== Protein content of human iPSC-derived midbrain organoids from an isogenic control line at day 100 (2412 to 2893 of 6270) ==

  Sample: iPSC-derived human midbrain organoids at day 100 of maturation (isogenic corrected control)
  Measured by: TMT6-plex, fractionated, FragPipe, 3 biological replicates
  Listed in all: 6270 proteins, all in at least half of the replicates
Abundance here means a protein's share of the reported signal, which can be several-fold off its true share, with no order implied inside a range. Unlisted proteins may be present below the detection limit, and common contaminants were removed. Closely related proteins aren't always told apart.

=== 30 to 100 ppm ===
  AARS2, Alanine--tRNA ligase, mitochondrial
  AARSD1, Alanyl-tRNA editing protein Aarsd1
  ABCA1, Phospholipid-transporting ATPase ABCA1
  ABCB6, ATP-binding cassette sub-family B member 6
  ABCB7, Iron-sulfur clusters transporter ABCB7, mitochondrial
  ACAA1, 3-ketoacyl-CoA thiolase, peroxisomal
  ACADSB, Short/branched chain specific acyl-CoA dehydrogenase, mitochondrial
  ACP2, Lysosomal acid phosphatase
  ACSF3, Malonate--CoA ligase ACSF3, mitochondrial
  ACTN3, Alpha-actinin-3
  ACTR10, Actin-related protein 10
  ACTR1B, Beta-centractin
  ADAM9, Disintegrin and metalloproteinase domain-containing protein 9
  ADAMTS4, A disintegrin and metalloproteinase with thrombospondin motifs 4
  ADSL, Adenylosuccinate lyase
  ADSS1, Adenylosuccinate synthetase isozyme 1
  AGAP3, Arf-GAP with GTPase, ANK repeat and PH domain-containing protein 3
  ALAD, Delta-aminolevulinic acid dehydratase
  ALYREF, THO complex subunit 4
  ANKRD35, Ankyrin repeat domain-containing protein 35
  AP3M1, AP-3 complex subunit mu-1
  APIP, Methylthioribulose-1-phosphate dehydratase
  APOBEC2, C->U-editing enzyme APOBEC-2
  APPL2, DCC-interacting protein 13-beta
  ARF6, ADP-ribosylation factor 6
  ARFIP1, Arfaptin-1
  ARHGAP17, Rho GTPase-activating protein 17
  ARMT1, Damage-control phosphatase ARMT1
  ARSA, Arylsulfatase A
  ARSB, Arylsulfatase B
  ASAP1, Arf-GAP with SH3 domain, ANK repeat and PH domain-containing protein 1
  ASNS, Asparagine synthetase [glutamine-hydrolyzing]
  ATP1A2, Sodium/potassium-transporting ATPase subunit alpha-2
  ATP1B2, Sodium/potassium-transporting ATPase subunit beta-2
  ATP1B3, Sodium/potassium-transporting ATPase subunit beta-3
  ATP2C1, Calcium-transporting ATPase type 2C member 1
  ATP6V1B1, V-type proton ATPase subunit B, kidney isoform
  AUP1, Lipid droplet-regulating VLDL assembly factor AUP1
  B2M, Beta-2-microglobulin
  B4GAT1, Beta-1,4-glucuronyltransferase 1
  BAG6, Large proline-rich protein BAG6
  BAIAP2, BAR/IMD domain-containing adapter protein 2
  BAX, Apoptosis regulator BAX
  BCS1L, Mitochondrial chaperone BCS1
  BICD2, Protein bicaudal D homolog 2
  BOD1L1, Biorientation of chromosomes in cell division protein 1-like 1
  BPGM, Bisphosphoglycerate mutase
  BRD3, Bromodomain-containing protein 3
  BRIX1, Ribosome biogenesis protein BRX1 homolog
  BTAF1, TATA-binding protein-associated factor 172
  BTF3, Transcription factor BTF3
  BUD31, Protein BUD31 homolog
  CA14, Carbonic anhydrase 14
  CARHSP1, Calcium-regulated heat-stable protein 1
  CASP7, Caspase-7
  CASQ2, Calsequestrin-2
  CAVIN1, Caveolae-associated protein 1
  CBR4, 3-oxoacyl-[acyl-carrier-protein] reductase
  CCDC127, Coiled-coil domain-containing protein 127
  CCDC25, Coiled-coil domain-containing protein 25
  CCDC51, Mitochondrial potassium channel
  CCDC9, Coiled-coil domain-containing protein 9
  CCS, Copper chaperone for superoxide dismutase
  CD151, CD151 antigen
  CD248, Endosialin
  CDC16, Cell division cycle protein 16 homolog
  CDC42EP4, Cdc42 effector protein 4
  CDK5, Cyclin-dependent kinase 5
  CEND1, Cell cycle exit and neuronal differentiation protein 1
  CENPV, Centromere protein V
  CFAP20, Cilia- and flagella-associated protein 20
  CFB, Complement factor B
  CFDP1, Craniofacial development protein 1
  CHAMP1, Chromosome alignment-maintaining phosphoprotein 1
  CHD2, Chromodomain-helicase-DNA-binding protein 2
  CHI3L1, Chitinase-3-like protein 1
  CHST14, Carbohydrate sulfotransferase 14
  CISD1, CDGSH iron-sulfur domain-containing protein 1
  CLPB, Mitochondrial disaggregase
  CNRIP1, CB1 cannabinoid receptor-interacting protein 1
  CNTN2, Contactin-2
  CNTNAP2, Contactin-associated protein-like 2
  COBL, Protein cordon-bleu
  COG1, Conserved oligomeric Golgi complex subunit 1
  COG3, Conserved oligomeric Golgi complex subunit 3
  COG5, Conserved oligomeric Golgi complex subunit 5
  COG6, Conserved oligomeric Golgi complex subunit 6
  COL16A1, Collagen alpha-1(XVI) chain
  COL20A1, Collagen alpha-1(XX) chain
  COL26A1, Collagen alpha-1(XXVI) chain
  COL4A6, Collagen alpha-6(IV) chain
  COPS6, COP9 signalosome complex subunit 6
  CPD, Carboxypeptidase D
  CPS1, Carbamoyl-phosphate synthase [ammonia], mitochondrial
  CPXM2, Inactive carboxypeptidase-like protein X2
  CRACD, Capping protein-inhibiting regulator of actin dynamics
  CRELD2, Protein disulfide isomerase CRELD2
  CRIP2, Cysteine-rich protein 2
  CRISPLD1, Cysteine-rich secretory protein LCCL domain-containing 1
  CRYZL1, Quinone oxidoreductase-like protein 1
  CSNK1A1, Casein kinase I isoform alpha
  CSRP3, Cysteine and glycine-rich protein 3
  CTBP2, C-terminal-binding protein 2
  CTCF, Transcriptional repressor CTCF
  CTIF, CBP80/20-dependent translation initiation factor
  CTNND2, Catenin delta-2
  CWC15, Spliceosome-associated protein CWC15 homolog
  CXADR, Coxsackievirus and adenovirus receptor
  DAP3, Small ribosomal subunit protein mS29
  DARS2, Aspartate--tRNA ligase, mitochondrial
  DCAF1, DDB1- and CUL4-associated factor 1
  DCAF7, DDB1- and CUL4-associated factor 7
  DDR2, Discoidin domain-containing receptor 2
  DDX18, ATP-dependent RNA helicase DDX18
  DDX24, ATP-dependent RNA helicase DDX24
  DENR, Density-regulated protein
  DFFA, DNA fragmentation factor subunit alpha
  DHCR7, 7-dehydrocholesterol reductase
  DHODH, Dihydroorotate dehydrogenase (quinone), mitochondrial
  DHRS7B, Dehydrogenase/reductase SDR family member 7B
  DHX38, Pre-mRNA-splicing factor ATP-dependent RNA helicase PRP16
  DIS3, Exosome complex exonuclease RRP44
  DIS3L2, DIS3-like exonuclease 2
  DNAJB2, DnaJ homolog subfamily B member 2
  DNAJB4, DnaJ homolog subfamily B member 4
  DPCD, Protein DPCD
  DPH5, Diphthine methyl ester synthase
  DPP9, Dipeptidyl peptidase 9
  DRAP1, Dr1-associated corepressor
  DTNB, Dystrobrevin beta
  DYNLL1, Dynein light chain 1, cytoplasmic
  DYNLL2, Dynein light chain 2, cytoplasmic
  EBNA1BP2, Probable rRNA-processing protein EBP2
  EEFSEC, Selenocysteine-specific elongation factor
  EGLN1, Egl nine homolog 1
  EHD4, EH domain-containing protein 4
  EIF2B2, Translation initiation factor eIF2B subunit beta
  EIF4E2, Eukaryotic translation initiation factor 4E type 2
  ELP2, Elongator complex protein 2
  EMID1, EMI domain-containing protein 1
  EMILIN2, EMILIN-2
  EPHB3, Ephrin type-B receptor 3
  EPS15L1, Epidermal growth factor receptor substrate 15-like 1
  EPS8, Epidermal growth factor receptor kinase substrate 8
  EPYC, Epiphycan
  ETF1, Eukaryotic peptide chain release factor subunit 1
  EXOSC6, Exosome complex component MTR3
  FAM50A, Protein FAM50A
  FCSK, L-fucose kinase
  FGF13, Fibroblast growth factor 13
  FIG4, Polyphosphoinositide phosphatase
  FNBP1, Formin-binding protein 1
  FNDC1, Fibronectin type III domain-containing protein 1
  FNDC3B, Fibronectin type III domain-containing protein 3B
  FSTL1, Follistatin-related protein 1
  FUBP1, Far upstream element-binding protein 1
  GDAP1L1, Ganglioside-induced differentiation-associated protein 1-like 1
  GET3, ATPase GET3
  GK, Glycerol kinase
  GLDC, Glycine dehydrogenase (decarboxylating), mitochondrial
  GLUL, Glutamine synthetase
  GLYR1, Cytokine-like nuclear factor N-PAC
  GMPPB, Mannose-1-phosphate guanylyltransferase catalytic subunit beta
  GNB4, Guanine nucleotide-binding protein subunit beta-4
  GPALPP1, GPALPP motifs-containing protein 1
  GPC5, Glypican-5
  GPX4, Phospholipid hydroperoxide glutathione peroxidase GPX4
  GSDME, Gasdermin-E
  GSTM1, Glutathione S-transferase Mu 1
  GTF2F2, General transcription factor IIF subunit 2
  GTF3C3, General transcription factor 3C polypeptide 3
  GTPBP4, GTP-binding protein 4
  HARS2, Histidine--tRNA ligase, mitochondrial
  HDGFL3, Hepatoma-derived growth factor-related protein 3
  HEBP1, Heme-binding protein 1
  HECTD4, Probable E3 ubiquitin-protein ligase HECTD4
  HERC4, Probable E3 ubiquitin-protein ligase HERC4
  HLA-A, HLA class I histocompatibility antigen, A alpha chain
  HMBS, Porphobilinogen deaminase
  HNRNPH2, Heterogeneous nuclear ribonucleoprotein H2
  HSPBP1, Hsp70-binding protein 1
  IAH1, Isoamyl acetate-hydrolyzing esterase 1 homolog
  IK, Protein Red
  ING1, Inhibitor of growth protein 1
  INTS13, Integrator complex subunit 13
  INTS3, Integrator complex subunit 3
  IRF2BP1, Interferon regulatory factor 2-binding protein 1
  ISLR2, Immunoglobulin superfamily containing leucine-rich repeat protein 2
  ITGB5, Integrin beta-5
  ITPR1, Inositol 1,4,5-trisphosphate-gated calcium channel ITPR1
  ITPRID2, Protein ITPRID2
  KDM3B, Lysine-specific demethylase 3B
  KIF3A, Kinesin-like protein KIF3A
  KLC4, Kinesin light chain 4
  KPNA4, Importin subunit alpha-3
  LACTB2, Endoribonuclease LACTB2
  LARP4B, La-related protein 4B
  LAS1L, Ribosomal biogenesis protein LAS1L
  LDB3, LIM domain-binding protein 3
  LEMD3, Inner nuclear membrane protein Man1
  LGI2, Leucine-rich repeat LGI family member 2
  LMBRD2, G-protein coupled receptor-associated protein LMBRD2
  LMF2, Lipase maturation factor 2
  LPCAT1, Lysophosphatidylcholine acyltransferase 1
  LRBA, Lipopolysaccharide-responsive and beige-like anchor protein
  LRRFIP2, Leucine-rich repeat flightless-interacting protein 2
  LSM6, U6 snRNA-associated Sm-like protein LSm6
  LTBP3, Latent-transforming growth factor beta-binding protein 3
  LUZP1, Leucine zipper protein 1
  MADD, MAP kinase-activating death domain protein
  MANBA, Beta-mannosidase
  MAP2K3, Dual specificity mitogen-activated protein kinase kinase 3
  MAP4K5, Mitogen-activated protein kinase kinase kinase kinase 5
  MAPKAPK2, MAP kinase-activated protein kinase 2
  MARK1, Serine/threonine-protein kinase MARK1
  MARK3, MAP/microtubule affinity-regulating kinase 3
  MCCC2, Methylcrotonoyl-CoA carboxylase beta chain, mitochondrial
  MCM2, DNA replication licensing factor MCM2
  MCM5, DNA replication licensing factor MCM5
  MEST, Mesoderm-specific transcript homolog protein
  METAP2, Methionine aminopeptidase 2
  METRN, Meteorin
  MGST3, Glutathione S-transferase 3, mitochondrial
  MIA2, Melanoma inhibitory activity protein 2
  MICAL3, [F-actin]-monooxygenase MICAL3
  MID1, E3 ubiquitin-protein ligase Midline-1
  MIOS, GATOR2 complex protein MIOS
  MKRN2, E3 ubiquitin-protein ligase makorin-2
  MLH1, DNA mismatch repair protein Mlh1
  MMS19, MMS19 nucleotide excision repair protein homolog
  MRI1, Methylthioribose-1-phosphate isomerase
  MRPL11, Large ribosomal subunit protein uL11m
  MRPL37, Large ribosomal subunit protein mL37
  MRPS18A, Large ribosomal subunit protein mL66
  MRPS26, Small ribosomal subunit protein mS26
  MRPS31, Small ribosomal subunit protein mS31
  MRTO4, mRNA turnover protein 4 homolog
  MTCH1, Mitochondrial carrier homolog 1
  MTMR1, Phosphatidylinositol-3-phosphate phosphatase MTMR1
  MTMR6, Phosphatidylinositol-3,5-bisphosphate 3-phosphatase MTMR6
  MTR, Methionine synthase
  MTSS2, Protein MTSS 2
  MXRA8, Matrix remodeling-associated protein 8
  MYDGF, Myeloid-derived growth factor
  MYL1, Myosin light chain 1/3, skeletal muscle isoform
  MYL6B, Myosin light chain 6B
  MYLK, Myosin light chain kinase, smooth muscle
  MYO1E, Unconventional myosin-Ie
  MYOZ2, Myozenin-2
  MYPN, Myopalladin
  NAGLU, Alpha-N-acetylglucosaminidase
  NARS2, Asparaginyl-tRNA synthetase
  NAXD, ATP-dependent (S)-NAD(P)H-hydrate dehydratase
  NCBP1, Nuclear cap-binding protein subunit 1
  NCK1, SH2/SH3 adapter protein NCK1
  NCOA5, Nuclear receptor coactivator 5
  NECTIN2, Nectin-2
  NEK7, Serine/threonine-protein kinase Nek7
  NFIC, Nuclear factor 1 C-type
  NFIX, Nuclear factor 1 X-type
  NFS1, Cysteine desulfurase
  NGLY1, Peptide-N(4)-(N-acetyl-beta-glucosaminyl)asparagine amidase
  NMT2, Glycylpeptide N-tetradecanoyltransferase 2
  NOG, Noggin
  NOL6, Nucleolar protein 6
  NOVA2, RNA-binding protein Nova-2
  NRBP1, Nuclear receptor-binding protein
  NRDC, Nardilysin
  NUDT2, Bis(5'-nucleosyl)-tetraphosphatase [asymmetrical]
  NUMB, Protein numb homolog
  NUP50, Nuclear pore complex protein Nup50
  NXF1, Nuclear RNA export factor 1
  NXN, Nucleoredoxin
  OAF, Out at first protein homolog
  OBSL1, Obscurin-like protein 1
  OCRL, Inositol polyphosphate 5-phosphatase OCRL
  OTULIN, Ubiquitin thioesterase otulin
  OXA1L, Mitochondrial inner membrane protein OXA1L
  P3H4, Endoplasmic reticulum protein SC65
  PAIP1, Polyadenylate-binding protein-interacting protein 1
  PAK1IP1, p21-activated protein kinase-interacting protein 1
  PBDC1, Protein PBDC1
  PDCD5, Programmed cell death protein 5
  PDE12, 2',5'-phosphodiesterase 12
  PDE4D, 3',5'-cyclic-AMP phosphodiesterase 4D
  PDLIM5, PDZ and LIM domain protein 5
  PEG10, Retrotransposon-derived protein PEG10
  PELO, Protein pelota homolog
  PELP1, Proline-, glutamic acid- and leucine-rich protein 1
  PES1, Pescadillo homolog
  PHF3, PHD finger protein 3
  PHF6, PHD finger protein 6
  PHIP, PH-interacting protein
  PHYHIPL, Phytanoyl-CoA hydroxylase-interacting protein-like
  PIGS, GPI-anchor transamidase component PIGS
  PIP5K1C, Phosphatidylinositol 4-phosphate 5-kinase type-1 gamma
  PIR, Pirin
  PITPNB, Phosphatidylinositol transfer protein beta isoform
  PLA2G2A, Phospholipase A2, membrane associated
  PLD3, 5'-3' exonuclease PLD3
  PLEKHA4, Pleckstrin homology domain-containing family A member 4
  PLEKHO2, Pleckstrin homology domain-containing family O member 2
  PLXNA1, Plexin-A1
  PODN, Podocan
  POLR2H, DNA-directed RNA polymerases I, II, and III subunit RPABC3
  POLR3A, DNA-directed RNA polymerase III subunit RPC1
  PON2, Serum paraoxonase/arylesterase 2
  PPIC, Peptidyl-prolyl cis-trans isomerase C
  PPIG, Peptidyl-prolyl cis-trans isomerase G
  PPP1CA, Serine/threonine-protein phosphatase PP1-alpha catalytic subunit
  PPP1R18, Phostensin
  PPT1, Palmitoyl-protein thioesterase 1
  PREX1, Phosphatidylinositol 3,4,5-trisphosphate-dependent Rac exchanger 1 protein
  PRKCI, Protein kinase C iota type
  PRPF3, U4/U6 small nuclear ribonucleoprotein Prp3
  PRPSAP1, Phosphoribosyl pyrophosphate synthase-associated protein 1
  PRSS56, Serine protease 56
  PSMB3, Proteasome subunit beta type-3
  PSMD14, 26S proteasome non-ATPase regulatory subunit 14
  PSMF1, Proteasome inhibitor PI31 subunit
  PSPH, Phosphoserine phosphatase
  PTDSS1, Phosphatidylserine synthase 1
  PTGDS, Prostaglandin-H2 D-isomerase
  PTMA, Prothymosin alpha
  PUM3, Pumilio homolog 3
  QKI, KH domain-containing RNA-binding protein QKI
  QNG1, Queuosine 5'-phosphate N-glycosylase/hydrolase
  QSOX1, Sulfhydryl oxidase 1
  RAB22A, Ras-related protein Rab-22A
  RAB34, Ras-related protein Rab-34
  RAB3B, Ras-related protein Rab-3B
  RAB4A, Ras-related protein Rab-4A
  RAB8A, Ras-related protein Rab-8A
  RABGEF1, Rab5 GDP/GTP exchange factor
  RABL6, Rab-like protein 6
  RALB, Ras-related protein Ral-B
  RALBP1, RalA-binding protein 1
  RANBP3, Ran-binding protein 3
  RBBP5, Retinoblastoma-binding protein 5
  RBBP9, Serine hydrolase RBBP9
  RBM26, RNA-binding protein 26
  RBM8A, RNA-binding protein 8A
  RBMS1, RNA-binding motif, single-stranded-interacting protein 1
  RDH14, Retinol dehydrogenase 14
  RECK, Reversion-inducing cysteine-rich protein with Kazal motifs
  REEP2, Receptor expression-enhancing protein 2
  RELA, Transcription factor p65
  RELCH, RAB11-binding protein RELCH
  REXO2, Oligoribonuclease, mitochondrial
  RIC8A, Chaperone Ric-8A
  RINT1, RAD50-interacting protein 1
  RNF123, E3 ubiquitin-protein ligase RNF123
  RPL37, Large ribosomal subunit protein eL37
  RPS21, Small ribosomal subunit protein eS21
  RRP15, RRP15-like protein
  RRS1, Ribosome biogenesis regulatory protein homolog
  RSF1, Remodeling and spacing factor 1
  RTRAF, RNA transcription, translation and transport factor protein
  S100A13, Protein S100-A13
  S100A4, Protein S100-A4
  SBF1, Myotubularin-related protein 5
  SCAMP1, Secretory carrier-associated membrane protein 1
  SCARF2, Scavenger receptor class F member 2
  SCGN, Secretagogin
  SCO1, Protein SCO1 homolog, mitochondrial
  SCUBE2, Signal peptide, CUB and EGF-like domain-containing protein 2
  SCUBE3, Signal peptide, CUB and EGF-like domain-containing protein 3
  SDSL, Serine dehydratase-like
  SEC11A, Signal peptidase complex catalytic subunit SEC11A
  SEC16A, Protein transport protein Sec16A
  SEC24A, Protein transport protein Sec24A
  SELENOH, Selenoprotein H
  SEPTIN10, Septin-10
  SERINC5, Serine incorporator 5
  SESTD1, SEC14 domain and spectrin repeat-containing protein 1
  SGCB, Beta-sarcoglycan
  SGCE, Epsilon-sarcoglycan
  SGTA, Small glutamine-rich tetratricopeptide repeat-containing protein alpha
  SH3BP1, SH3 domain-binding protein 1
  SH3GLB2, Endophilin-B2
  SH3PXD2A, SH3 and PX domain-containing protein 2A
  SHROOM2, Protein Shroom2
  SLC12A4, Solute carrier family 12 member 4
  SLC16A1, Monocarboxylate transporter 1
  SLC17A6, Vesicular glutamate transporter 2
  SLC38A10, Solute carrier family 38 member 10
  SLC39A10, Zinc transporter ZIP10
  SLC39A7, Zinc transporter SLC39A7
  SLC4A7, Sodium bicarbonate cotransporter 3
  SMARCB1, SWI/SNF-related matrix-associated actin-dependent regulator of chromatin subfamily B member 1
  SMARCD3, SWI/SNF-related matrix-associated actin-dependent regulator of chromatin subfamily D member 3
  SMARCE1, SWI/SNF-related matrix-associated actin-dependent regulator of chromatin subfamily E member 1
  SMOC2, SPARC-related modular calcium-binding protein 2
  SMPD4, Sphingomyelin phosphodiesterase 4
  SNRPA, U1 small nuclear ribonucleoprotein A
  SNX12, Sorting nexin-12
  SNX27, Sorting nexin-27
  SORBS2, Sorbin and SH3 domain-containing protein 2
  SORBS3, Vinexin
  SOS1, Son of sevenless homolog 1
  SPTLC1, Serine palmitoyltransferase 1
  SRL, Sarcalumenin
  STAM2, Signal transducing adapter molecule 2
  STAMBP, STAM-binding protein
  STAU2, Double-stranded RNA-binding protein Staufen homolog 2
  STRIP1, Striatin-interacting protein 1
  STRN, Striatin
  STRN3, Striatin-3
  STS, Steryl-sulfatase
  STUB1, E3 ubiquitin-protein ligase CHIP
  SULT4A1, Sulfotransferase 4A1
  SUPV3L1, ATP-dependent RNA helicase SUPV3L1, mitochondrial
  SYT11, Synaptotagmin-11
  TACO1, Translational activator of cytochrome c oxidase 1
  TARS3, Threonine--tRNA ligase 2, cytoplasmic
  TATDN1, Deoxyribonuclease TATDN1
  TBC1D13, TBC1 domain family member 13
  TBL1XR1, F-box-like/WD repeat-containing protein TBL1XR1
  TCF25, Ribosome quality control complex subunit TCF25
  TEX10, Testis-expressed protein 10
  TFG, Protein TFG
  THBS3, Thrombospondin-3
  THOC3, THO complex subunit 3
  TIGAR, Fructose-2,6-bisphosphatase TIGAR
  TIMMDC1, Complex I assembly factor TIMMDC1, mitochondrial
  TMCO1, Calcium load-activated calcium channel
  TMEM106B, Transmembrane protein 106B
  TMEM109, Voltage-gated monoatomic cation channel TMEM109
  TMEM214, Transmembrane protein 214
  TMEM245, Transmembrane protein 245
  TMEM30A, Cell cycle control protein 50A
  TMEM35A, Novel acetylcholine receptor chaperone
  TMEM65, Transmembrane protein 65
  TMOD1, Tropomodulin-1
  TMX3, Protein disulfide-isomerase TMX3
  TNNI2, Troponin I, fast skeletal muscle
  TNS3, Tensin-3
  TOM1L2, TOM1-like protein 2
  TPD52, Tumor protein D52
  TPPP, Tubulin polymerization-promoting protein
  TRA2A, Transformer-2 protein homolog alpha
  TRAPPC8, Trafficking protein particle complex subunit 8
  TRIP10, Cdc42-interacting protein 4
  TRIP12, E3 ubiquitin-protein ligase TRIP12
  TSPAN6, Tetraspanin-6
  TST, Thiosulfate sulfurtransferase
  TTC1, Tetratricopeptide repeat protein 1
  TTC28, Tetratricopeptide repeat protein 28
  TUBB, Tubulin beta chain
  TUBGCP2, Gamma-tubulin complex component 2
  TXN, Thioredoxin
  TXNDC17, Thioredoxin domain-containing protein 17
  UAP1, UDP-N-acetylhexosamine pyrophosphorylase
  UBA3, NEDD8-activating enzyme E1 catalytic subunit
  UBLCP1, Ubiquitin-like domain-containing CTD phosphatase 1
  UMPS, Uridine 5'-monophosphate synthase
  UPF2, Regulator of nonsense transcripts 2
  USP48, Ubiquitin carboxyl-terminal hydrolase 48
  USP8, Ubiquitin carboxyl-terminal hydrolase 8
  VIRMA, Protein virilizer homolog
  VKORC1, Vitamin K epoxide reductase complex subunit 1
  VPS16, Vacuolar protein sorting-associated protein 16 homolog
  VPS33A, Vacuolar protein sorting-associated protein 33A
  VPS35L, VPS35 endosomal protein-sorting factor-like
  VPS41, Vacuolar protein sorting-associated protein 41 homolog
  VPS4A, Vacuolar protein sorting-associated protein 4A
  VPS8, Vacuolar protein sorting-associated protein 8 homolog
  WASF3, Actin-binding protein WASF3
  WASHC5, WASH complex subunit 5
  WDR26, WD repeat-containing protein 26
  WDR3, WD repeat-containing protein 3
  WDR7, WD repeat-containing protein 7
  XAB2, Pre-mRNA-splicing factor SYF1
  XPC, DNA repair protein complementing XP-C cells
  XYLT1, Xylosyltransferase 1
  ZC3H13, Zinc finger CCCH domain-containing protein 13
  ZCCHC3, Zinc finger CCHC domain-containing protein 3
  ZNF185, Zinc finger protein 185
  ZNF22, Zinc finger protein 22
  ZNF326, DBIRD complex subunit ZNF326
  ZNF512B, Zinc finger protein 512B
  ZPR1, Zinc finger protein ZPR1